Title: Translocon-associated protein subunit alpha (Ssr1) in Mesocricetus auratus

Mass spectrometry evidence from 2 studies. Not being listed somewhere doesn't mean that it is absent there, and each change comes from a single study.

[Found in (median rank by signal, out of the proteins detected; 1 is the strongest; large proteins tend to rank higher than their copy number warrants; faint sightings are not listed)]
- BHK-21 cells — #1500 of 7000 (1 study)
- inferior colliculus — #2100 of 5000 (1 study)

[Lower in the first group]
- hamster BHK-21 fibroblast cells; 4 °C cold exposure vs 37 °C: 1.4x (n=4)